# CD14 (Monocyte differentiation antigen CD14) in Sus scrofa

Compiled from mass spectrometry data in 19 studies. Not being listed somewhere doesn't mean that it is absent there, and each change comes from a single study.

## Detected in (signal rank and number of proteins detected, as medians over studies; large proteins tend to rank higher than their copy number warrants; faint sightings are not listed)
blood plasma | rank 110 of 1000 (1 study)
cerebrospinal fluid | rank 130 of 740 (1 study)
blood serum | rank 160 of 320 (1 study)
liver | rank 670 of 5600 (1 study)
breast | rank 850 of 2200 (1 study)
fermented sausage (Sus scrofa with Lactococcus lactis) | rank 900 of 1900 (1 study)
lung | rank 1900 of 6100 (1 study)
peripheral blood mononuclear cells | rank 1300 of 2800 (1 study)
right atrium | rank 1800 of 5200 (1 study)
heart left ventricle | rank 1600 of 3500 (1 study)
airway leukocytes | rank 1400 of 2400 (1 study)
left atrium | rank 2100 of 5200 (1 study)
lung | rank 2000 of 4600 (1 study)
right ventricle | rank 2100 of 5000 (1 study)
lung lower lobe | rank 1700 of 3200 (1 study)
lung upper lobe | rank 1700 of 2900 (1 study)
left ventricle | rank 2200 of 5000 (1 study)
longissimus dorsi muscle | rank 3000 of 5100 (1 study)
pancreatic ductal organoids | rank 4200 of 8300 (1 study)
pancreas | rank 4000 of 6500 (2 studies, 3300 to 4600)

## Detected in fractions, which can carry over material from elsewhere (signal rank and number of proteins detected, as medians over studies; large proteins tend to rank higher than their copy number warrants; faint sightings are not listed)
blood plasma, depleted of abundant proteins | rank 100 of 1100 (1 study)
blood serum, depleted of abundant proteins | rank 99 of 390 (1 study)